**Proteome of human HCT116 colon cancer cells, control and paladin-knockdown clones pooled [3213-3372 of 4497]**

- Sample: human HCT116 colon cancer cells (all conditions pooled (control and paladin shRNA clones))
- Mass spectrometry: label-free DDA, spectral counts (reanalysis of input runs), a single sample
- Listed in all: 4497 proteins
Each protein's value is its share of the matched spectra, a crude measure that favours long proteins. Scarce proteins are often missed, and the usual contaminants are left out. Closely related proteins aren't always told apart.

{"Gene": "NDUFAF4", "Protein": "NADH dehydrogenase [ubiquinone] 1 alpha subcomplex assembly factor 4", "Amount (ppm)": 49}
{"Gene": "SLC35E1", "Protein": "Solute carrier family 35 member E1", "Amount (ppm)": 49}
{"Gene": "VMP1", "Protein": "Vacuole membrane protein 1", "Amount (ppm)": 49}
{"Gene": "GEMIN6", "Protein": "Gem-associated protein 6", "Amount (ppm)": 49}
{"Gene": "PTPMT1", "Protein": "Phosphatidylglycerophosphatase and protein-tyrosine phosphatase 1", "Amount (ppm)": 49}
{"Gene": "POLR2M", "Protein": "DNA-directed RNA polymerase II subunit GRINL1A, isoforms 4/5", "Amount (ppm)": 49}
{"Gene": "SCLY", "Protein": "Selenocysteine lyase", "Amount (ppm)": 49}
{"Gene": "NDUFB5", "Protein": "NADH dehydrogenase [ubiquinone] 1 beta subcomplex subunit 5, mitochondrial", "Amount (ppm)": 49}
{"Gene": "LRCH3", "Protein": "DISP complex protein LRCH3", "Amount (ppm)": 49}
{"Gene": "RPP38", "Protein": "Ribonuclease P protein subunit p38", "Amount (ppm)": 49}
{"Gene": "SP3", "Protein": "Transcription factor Sp3", "Amount (ppm)": 49}
{"Gene": "MPDU1", "Protein": "Mannose-P-dolichol utilization defect 1 protein", "Amount (ppm)": 49}
{"Gene": "NDUFS4", "Protein": "NADH dehydrogenase [ubiquinone] iron-sulfur protein 4, mitochondrial", "Amount (ppm)": 49}
{"Gene": "SEC61G", "Protein": "Protein transport protein Sec61 subunit gamma", "Amount (ppm)": 49}
{"Gene": "MRPS21", "Protein": "Small ribosomal subunit protein bS21m", "Amount (ppm)": 49}
{"Gene": "COX17", "Protein": "Cytochrome c oxidase copper chaperone", "Amount (ppm)": 49}
{"Gene": "RALBP1", "Protein": "RalA-binding protein 1", "Amount (ppm)": 49}
{"Gene": "CNOT11", "Protein": "CCR4-NOT transcription complex subunit 11", "Amount (ppm)": 49}
{"Gene": "SCPEP1", "Protein": "Retinoid-inducible serine carboxypeptidase", "Amount (ppm)": 49}
{"Gene": "ALCAM", "Protein": "CD166 antigen", "Amount (ppm)": 49}
{"Gene": "CCDC137", "Protein": "Coiled-coil domain-containing protein 137", "Amount (ppm)": 49}
{"Gene": "ARHGAP12", "Protein": "Rho GTPase-activating protein 12", "Amount (ppm)": 49}
{"Gene": "H1-10", "Protein": "Histone H1.10", "Amount (ppm)": 49}
{"Gene": "ERBIN", "Protein": "Erbin", "Amount (ppm)": 49}
{"Gene": "PIGS", "Protein": "GPI-anchor transamidase component PIGS", "Amount (ppm)": 49}
{"Gene": "VPS16", "Protein": "Vacuolar protein sorting-associated protein 16 homolog", "Amount (ppm)": 49}
{"Gene": "CACTIN", "Protein": "Splicing factor Cactin", "Amount (ppm)": 46}
{"Gene": "TUBGCP3", "Protein": "Gamma-tubulin complex component 3", "Amount (ppm)": 46}
{"Gene": "QTRT2", "Protein": "Queuine tRNA-ribosyltransferase accessory subunit 2", "Amount (ppm)": 46}
{"Gene": "PIK3C2A", "Protein": "Phosphatidylinositol 4-phosphate 3-kinase C2 domain-containing subunit alpha", "Amount (ppm)": 46}
{"Gene": "EPHX2", "Protein": "Bifunctional epoxide hydrolase 2", "Amount (ppm)": 46}
{"Gene": "TAF6", "Protein": "Transcription initiation factor TFIID subunit 6", "Amount (ppm)": 46}
{"Gene": "THEM6", "Protein": "Protein THEM6", "Amount (ppm)": 46}
{"Gene": "GFM2", "Protein": "Ribosome-releasing factor 2, mitochondrial", "Amount (ppm)": 46}
{"Gene": "PRKD2", "Protein": "Serine/threonine-protein kinase D2", "Amount (ppm)": 46}
{"Gene": "NCBP3", "Protein": "Nuclear cap-binding protein subunit 3", "Amount (ppm)": 46}
{"Gene": "CETN3", "Protein": "Centrin-3", "Amount (ppm)": 46}
{"Gene": "COX7A2", "Protein": "Cytochrome c oxidase subunit 7A2, mitochondrial", "Amount (ppm)": 46}
{"Gene": "LAGE3", "Protein": "EKC/KEOPS complex subunit LAGE3", "Amount (ppm)": 46}
{"Gene": "P4HTM", "Protein": "Transmembrane prolyl 4-hydroxylase", "Amount (ppm)": 46}
{"Gene": "AGTRAP", "Protein": "Type-1 angiotensin II receptor-associated protein", "Amount (ppm)": 46}
{"Gene": "MRPL30", "Protein": "Large ribosomal subunit protein uL30m", "Amount (ppm)": 46}
{"Gene": "NDUFB11", "Protein": "NADH dehydrogenase [ubiquinone] 1 beta subcomplex subunit 11, mitochondrial", "Amount (ppm)": 46}
{"Gene": "ADAM10", "Protein": "Disintegrin and metalloproteinase domain-containing protein 10", "Amount (ppm)": 46}
{"Gene": "CASP2", "Protein": "Caspase-2", "Amount (ppm)": 46}
{"Gene": "UBE3C", "Protein": "Ubiquitin-protein ligase E3C", "Amount (ppm)": 46}
{"Gene": "TAB1", "Protein": "TGF-beta-activated kinase 1 and MAP3K7-binding protein 1", "Amount (ppm)": 46}
{"Gene": "PDZD8", "Protein": "PDZ domain-containing protein 8", "Amount (ppm)": 46}
{"Gene": "ASS1", "Protein": "Argininosuccinate synthase", "Amount (ppm)": 46}
{"Gene": "KRAS", "Protein": "GTPase KRas", "Amount (ppm)": 46}
{"Gene": "MAGEA3", "Protein": "Melanoma-associated antigen 3", "Amount (ppm)": 46}
{"Gene": "COG1", "Protein": "Conserved oligomeric Golgi complex subunit 1", "Amount (ppm)": 46}
{"Gene": "PHAX", "Protein": "Phosphorylated adapter RNA export protein", "Amount (ppm)": 46}
{"Gene": "MAP3K20", "Protein": "Mitogen-activated protein kinase kinase kinase 20", "Amount (ppm)": 46}
{"Gene": "SMAD1", "Protein": "Mothers against decapentaplegic homolog 1", "Amount (ppm)": 46}
{"Gene": "CPSF4", "Protein": "Cleavage and polyadenylation specificity factor subunit 4", "Amount (ppm)": 46}
{"Gene": "FIBP", "Protein": "Acidic fibroblast growth factor intracellular-binding protein", "Amount (ppm)": 46}
{"Gene": "SAP30BP", "Protein": "SAP30-binding protein", "Amount (ppm)": 46}
{"Gene": "DDX31", "Protein": "Probable ATP-dependent RNA helicase DDX31", "Amount (ppm)": 46}
{"Gene": "RNASET2", "Protein": "Ribonuclease T2", "Amount (ppm)": 46}
{"Gene": "COMMD4", "Protein": "COMM domain-containing protein 4", "Amount (ppm)": 46}
{"Gene": "SLC27A4", "Protein": "Long-chain fatty acid transport protein 4", "Amount (ppm)": 46}
{"Gene": "ABRAXAS2", "Protein": "BRISC complex subunit Abraxas 2", "Amount (ppm)": 46}
{"Gene": "CTH", "Protein": "Cystathionine gamma-lyase", "Amount (ppm)": 46}
{"Gene": "FAH", "Protein": "Fumarylacetoacetase", "Amount (ppm)": 46}
{"Gene": "RAB11FIP1", "Protein": "Rab11 family-interacting protein 1", "Amount (ppm)": 46}
{"Gene": "RSU1", "Protein": "Ras suppressor protein 1", "Amount (ppm)": 46}
{"Gene": "VANGL1", "Protein": "Vang-like protein 1", "Amount (ppm)": 46}
{"Gene": "KIN", "Protein": "DNA/RNA-binding protein KIN17", "Amount (ppm)": 46}
{"Gene": "GOLIM4", "Protein": "Golgi integral membrane protein 4", "Amount (ppm)": 46}
{"Gene": "UACA", "Protein": "Uveal autoantigen with coiled-coil domains and ankyrin repeats", "Amount (ppm)": 46}
{"Gene": "ATP6V1F", "Protein": "V-type proton ATPase subunit F", "Amount (ppm)": 46}
{"Gene": "SRC", "Protein": "Proto-oncogene tyrosine-protein kinase Src", "Amount (ppm)": 46}
{"Gene": "HS2ST1", "Protein": "Heparan sulfate 2-O-sulfotransferase 1", "Amount (ppm)": 46}
{"Gene": "STX5", "Protein": "Syntaxin-5", "Amount (ppm)": 46}
{"Gene": "PHF5A", "Protein": "PHD finger-like domain-containing protein 5A", "Amount (ppm)": 43}
{"Gene": "CIZ1", "Protein": "Cip1-interacting zinc finger protein", "Amount (ppm)": 43}
{"Gene": "NDUFC2", "Protein": "NADH dehydrogenase [ubiquinone] 1 subunit C2", "Amount (ppm)": 43}
{"Gene": "TOLLIP", "Protein": "Toll-interacting protein", "Amount (ppm)": 43}
{"Gene": "UQCC1", "Protein": "Ubiquinol-cytochrome c reductase complex assembly factor 1", "Amount (ppm)": 43}
{"Gene": "ERCC3", "Protein": "General transcription and DNA repair factor IIH helicase/translocase subunit XPB", "Amount (ppm)": 43}
{"Gene": "TRIM16", "Protein": "Tripartite motif-containing protein 16", "Amount (ppm)": 43}
{"Gene": "ANAPC2", "Protein": "Anaphase-promoting complex subunit 2", "Amount (ppm)": 43}
{"Gene": "HAUS6", "Protein": "HAUS augmin-like complex subunit 6", "Amount (ppm)": 43}
{"Gene": "ALKBH2", "Protein": "DNA oxidative demethylase ALKBH2", "Amount (ppm)": 43}
{"Gene": "SPG21", "Protein": "Maspardin", "Amount (ppm)": 43}
{"Gene": "FNTB", "Protein": "Protein farnesyltransferase subunit beta", "Amount (ppm)": 43}
{"Gene": "PTP4A1", "Protein": "Protein tyrosine phosphatase type IVA 1", "Amount (ppm)": 43}
{"Gene": "GOLT1B", "Protein": "Vesicle transport protein GOT1B", "Amount (ppm)": 43}
{"Gene": "RETSAT", "Protein": "All-trans-retinol 13,14-reductase", "Amount (ppm)": 43}
{"Gene": "RABEP1", "Protein": "Rab GTPase-binding effector protein 1", "Amount (ppm)": 43}
{"Gene": "DVL2", "Protein": "Segment polarity protein dishevelled homolog DVL-2", "Amount (ppm)": 43}
{"Gene": "USP13", "Protein": "Ubiquitin carboxyl-terminal hydrolase 13", "Amount (ppm)": 43}
{"Gene": "NT5E", "Protein": "5'-nucleotidase", "Amount (ppm)": 43}
{"Gene": "ATP6V0C", "Protein": "V-type proton ATPase 16 kDa proteolipid subunit c", "Amount (ppm)": 43}
{"Gene": "OVCA2", "Protein": "Esterase OVCA2", "Amount (ppm)": 43}
{"Gene": "DNAAF10", "Protein": "Dynein axonemal assembly factor 10", "Amount (ppm)": 43}
{"Gene": "DHRS4", "Protein": "Dehydrogenase/reductase SDR family member 4", "Amount (ppm)": 43}
{"Gene": "UBL5", "Protein": "Ubiquitin-like protein 5", "Amount (ppm)": 43}
{"Gene": "UNC93B1", "Protein": "Protein unc-93 homolog B1", "Amount (ppm)": 43}
{"Gene": "GLIPR2", "Protein": "Golgi-associated plant pathogenesis-related protein 1", "Amount (ppm)": 43}
{"Gene": "PRKAB1", "Protein": "5'-AMP-activated protein kinase subunit beta-1", "Amount (ppm)": 43}
{"Gene": "APIP", "Protein": "Methylthioribulose-1-phosphate dehydratase", "Amount (ppm)": 43}
{"Gene": "TIMM8B", "Protein": "Mitochondrial import inner membrane translocase subunit Tim8 B", "Amount (ppm)": 43}
{"Gene": "MLF2", "Protein": "Myeloid leukemia factor 2", "Amount (ppm)": 43}
{"Gene": "PTPRF", "Protein": "Receptor-type tyrosine-protein phosphatase F", "Amount (ppm)": 43}
{"Gene": "EHBP1L1", "Protein": "EH domain-binding protein 1-like protein 1", "Amount (ppm)": 43}
{"Gene": "VPS4A", "Protein": "Vacuolar protein sorting-associated protein 4A", "Amount (ppm)": 43}
{"Gene": "ARHGEF10", "Protein": "Rho guanine nucleotide exchange factor 10", "Amount (ppm)": 43}
{"Gene": "EGFR", "Protein": "Epidermal growth factor receptor", "Amount (ppm)": 43}
{"Gene": "LLGL1", "Protein": "Lethal(2) giant larvae protein homolog 1", "Amount (ppm)": 43}
{"Gene": "DNAJC21", "Protein": "DnaJ homolog subfamily C member 21", "Amount (ppm)": 43}
{"Gene": "IRF2BP1", "Protein": "Interferon regulatory factor 2-binding protein 1", "Amount (ppm)": 43}
{"Gene": "NOA1", "Protein": "Nitric oxide-associated protein 1", "Amount (ppm)": 43}
{"Gene": "EXOC1", "Protein": "Exocyst complex component 1", "Amount (ppm)": 43}
{"Gene": "RNF214", "Protein": "RING finger protein 214", "Amount (ppm)": 43}
{"Gene": "WASHC4", "Protein": "WASH complex subunit 4", "Amount (ppm)": 43}
{"Gene": "OSGEP", "Protein": "tRNA N6-adenosine threonylcarbamoyltransferase", "Amount (ppm)": 43}
{"Gene": "PLP2", "Protein": "Proteolipid protein 2", "Amount (ppm)": 43}
{"Gene": "TNFRSF10A", "Protein": "Tumor necrosis factor receptor superfamily member 10A", "Amount (ppm)": 43}
{"Gene": "PDE6D", "Protein": "Retinal rod rhodopsin-sensitive cGMP 3',5'-cyclic phosphodiesterase subunit delta", "Amount (ppm)": 43}
{"Gene": "DDAH2", "Protein": "Putative hydrolase DDAH2", "Amount (ppm)": 43}
{"Gene": "DYNLT3", "Protein": "Dynein light chain Tctex-type 3", "Amount (ppm)": 43}
{"Gene": "RPE", "Protein": "Ribulose-5-phosphate-3-epimerase, isoform CRA_a", "Amount (ppm)": 43}
{"Gene": "TPD52L1", "Protein": "Tumor protein D53", "Amount (ppm)": 43}
{"Gene": "ELP5", "Protein": "Elongator complex protein 5", "Amount (ppm)": 43}
{"Gene": "MPZL1", "Protein": "Myelin protein zero-like protein 1", "Amount (ppm)": 43}
{"Gene": "CD46", "Protein": "Membrane cofactor protein", "Amount (ppm)": 43}
{"Gene": "TCEAL4", "Protein": "Transcription elongation factor A protein-like 4", "Amount (ppm)": 43}
{"Gene": "DDX28", "Protein": "Probable ATP-dependent RNA helicase DDX28", "Amount (ppm)": 43}
{"Gene": "COMMD8", "Protein": "COMM domain-containing protein 8", "Amount (ppm)": 43}
{"Gene": "NME7", "Protein": "Nucleoside diphosphate kinase homolog 7", "Amount (ppm)": 43}
{"Gene": "KDSR", "Protein": "3-ketodihydrosphingosine reductase", "Amount (ppm)": 40}
{"Gene": "C9orf78", "Protein": "Splicing factor C9orf78", "Amount (ppm)": 40}
{"Gene": "MECR", "Protein": "Enoyl-[acyl-carrier-protein] reductase, mitochondrial", "Amount (ppm)": 40}
{"Gene": "SNIP1", "Protein": "Smad nuclear-interacting protein 1", "Amount (ppm)": 40}
{"Gene": "LPCAT3", "Protein": "Lysophospholipid acyltransferase 5", "Amount (ppm)": 40}
{"Gene": "ADIRF", "Protein": "Adipogenesis regulatory factor", "Amount (ppm)": 40}
{"Gene": "TRIM26", "Protein": "Tripartite motif-containing protein 26", "Amount (ppm)": 40}
{"Gene": "CST3", "Protein": "Cystatin-C", "Amount (ppm)": 40}
{"Gene": "ICMT", "Protein": "Protein-S-isoprenylcysteine O-methyltransferase", "Amount (ppm)": 40}
{"Gene": "CCN1", "Protein": "CCN family member 1", "Amount (ppm)": 40}
{"Gene": "TWNK", "Protein": "Twinkle mtDNA helicase", "Amount (ppm)": 40}
{"Gene": "ATP6AP2", "Protein": "Renin receptor", "Amount (ppm)": 40}
{"Gene": "AP1S1", "Protein": "AP-1 complex subunit sigma-1A", "Amount (ppm)": 40}
{"Gene": "PIK3C3", "Protein": "Phosphatidylinositol 3-kinase catalytic subunit type 3", "Amount (ppm)": 40}
{"Gene": "CD99", "Protein": "CD99 antigen", "Amount (ppm)": 40}
{"Gene": "PEX16", "Protein": "Peroxisomal membrane protein PEX16", "Amount (ppm)": 40}
{"Gene": "TMED5", "Protein": "Transmembrane emp24 domain-containing protein 5", "Amount (ppm)": 40}
{"Gene": "MTCH1", "Protein": "Mitochondrial carrier homolog 1", "Amount (ppm)": 40}
{"Gene": "CCND1", "Protein": "G1/S-specific cyclin-D1", "Amount (ppm)": 40}
{"Gene": "CDC37L1", "Protein": "Hsp90 co-chaperone Cdc37-like 1", "Amount (ppm)": 40}
{"Gene": "TAOK1", "Protein": "Serine/threonine-protein kinase TAO1", "Amount (ppm)": 40}
{"Gene": "CXXC1", "Protein": "CXXC finger 1 (PHD domain), isoform CRA_c", "Amount (ppm)": 40}
{"Gene": "TMA7", "Protein": "Translation machinery-associated protein 7", "Amount (ppm)": 40}
{"Gene": "RNF114", "Protein": "E3 ubiquitin-protein ligase RNF114", "Amount (ppm)": 40}
{"Gene": "DSCR3", "Protein": "Down syndrome critical region protein 3", "Amount (ppm)": 40}
{"Gene": "EPHB4", "Protein": "EPH receptor B4, isoform CRA_b", "Amount (ppm)": 40}
{"Gene": "SNX12", "Protein": "Sorting nexin-12", "Amount (ppm)": 40}
{"Gene": "ASL", "Protein": "Argininosuccinate lyase", "Amount (ppm)": 40}